Title: Small molecules in fasting plasma of normal-weight women (positive-mode LC-MS)

Fasting blood plasma was collected from healthy, normal-weight women with regular cycles in the early follicular phase, before they began a month-long high-fat diet. Metabolites were extracted with cold organic solvent and measured by reversed-phase LC-MS in positive ion mode, which favours amino acids, acylcarnitines and other nitrogen-containing compounds.

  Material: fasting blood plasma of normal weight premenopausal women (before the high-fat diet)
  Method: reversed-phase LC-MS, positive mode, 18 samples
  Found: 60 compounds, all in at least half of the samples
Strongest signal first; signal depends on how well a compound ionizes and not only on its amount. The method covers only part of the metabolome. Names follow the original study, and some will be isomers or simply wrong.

1. Valine
2. Proline
3. Leucine or Isoleucine
4. Creatinine
5. Tryptophan
6. Carnitine
7. CAR 2:0
8. Glutamine
9. Tyrosine
10. Alanine
11. Creatine
12. 5-Oxoproline
13. Choline
14. Methionine
15. Threonine
16. Lysine
17. 5,6-Dihydrothymine
18. Aspartic acid
19. N-Methylethanolamine phosphate
20. Dimethylglycine
21. Glycine
22. Citrulline
23. Histidine
24. Glutamic acid
25. Serine
26. CAR 8:0
27. trans-4-Hydroxyproline
28. Bilirubin
29. CAR 8:1
30. Ornithine
31. CAR 10:1
32. Cysteine
33. Asparagine
34. gamma-Glutamylglutamine
35. CAR 3:0
36. Cysteinylglycine
37. Guanidoacetic acid
38. 5-Hydroxyisouric acid
39. N-Acetylornithine
40. CAR 5:0
41. gamma-Glutamylalanine
42. Guanine
43. Homocysteine
44. gamma-Oxalocrotonic acid
45. 4-Acetamidobutanoic acid
46. Allantoic acid
47. Glucosamine
48. Nicotinamide
49. CAR 6:0
50. S-Lactoylglutathione
51. Phosphocreatine
52. CAR 5:1
53. CAR 4:0
54. Cytosine
55. gamma-Glutamyl-gamma-aminobutyric acid
56. Glutathione: found in 17 of 18
57. Glucosamine 1-phosphate
58. S-Glutathionylcysteine: found in 16 of 18
59. Spermidine: found in 16 of 18
60. Cadaverine

Branched-chain amino acids, proline, creatinine, tryptophan and free carnitine dominate, a typical pattern for human plasma. Acetylcarnitine is the most prominent acylcarnitine, with other short- and medium-chain species at much lower levels.